# Homo sapiens Zinc finger protein 100 (ZNF100) [Q8IYN0]

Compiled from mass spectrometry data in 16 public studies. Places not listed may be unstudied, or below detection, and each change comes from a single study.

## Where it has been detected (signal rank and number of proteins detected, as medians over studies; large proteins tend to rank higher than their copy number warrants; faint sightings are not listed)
* blastocyst: #2200 of 5800 (1 study)
* T-ALL cells: #3700 of 7500 (1 study)
* K562 cells: #3800 of 7500 (1 study)
* RKO cells: #4100 of 7000 (1 study)
* SEM cells: #4600 of 8100 (1 study)
* THP-1 cells: #4500 of 7100 (1 study)
* induced pluripotent stem cells: #4800 of 7100 (1 study)
* trophectoderm-like cells: #5700 of 8600 (1 study)

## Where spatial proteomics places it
* nucleus: NCI-H1975 cells, NCI-H2009 cells, NCI-H727 cells, Flp-In 293 cells

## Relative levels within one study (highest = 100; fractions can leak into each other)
* MCF7 cells 100, CAL-51 cells 80, BT-20 cells 64, HCC1419 cells 58, down to HCC1143 cells 29
* SUM185PE cells 100, MDA-MB-453 cells 86, MDA-MB-231 cells 51, HCC2157 cells 50, down to BT-549 cells 41

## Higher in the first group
* day 1 vs day 0 of neuronal differentiation [H9 human embryonic stem cells differentiating into induced neurons by NGN2 induction]: 1.8-fold (n=2)

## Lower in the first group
* BI03058451 (1 µM, 24 h) vs DMSO [human HEK293 cells]: 4-fold (n=3)
* cycloheximide (100 µg/ml, 24 h) vs DMSO [human HEK293 cells]: 4.4-fold (n=3)
* CC-885 (1 µM, 24 h) vs DMSO [human HEK293 cells]: 4.1-fold (n=3)
* PHD2 and GSTP1 double knockout vs control [human HT29 colorectal cancer cells]: quantified only in Control (n=3)
* day 4 vs day 0 of neuronal differentiation [H9 human embryonic stem cells differentiating into induced neurons by NGN2 induction]: 1.6-fold (n=2)
* day 6 vs day 0 of neuronal differentiation [H9 human embryonic stem cells differentiating into induced neurons by NGN2 induction]: 1.7-fold (n=2)
* day 8 vs day 0 of neuronal differentiation [H9 human embryonic stem cells differentiating into induced neurons by NGN2 induction]: 2-fold (n=2)
* day 10 vs day 0 of neuronal differentiation [H9 human embryonic stem cells differentiating into induced neurons by NGN2 induction]: 2.3-fold (n=2)
* day 12 vs day 0 of neuronal differentiation [H9 human embryonic stem cells differentiating into induced neurons by NGN2 induction]: 2.2-fold (n=2)
* ZNF217 knockout vs wild type [human RC-K8 lymphoma cell clones]: 1.8-fold (n=4)

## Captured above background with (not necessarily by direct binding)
* TurboID-TRIM52 pull-down vs TurboID-EGFP pull-down, both with epoxomicin [streptavidin pull-downs of biotinylated proteins from human RKO cells expressing TurboID-TRIM52 vs streptavidin pull-downs of biotinylated proteins from human RKO cells expressing TurboID-EGFP]: 3.7-fold (n=3)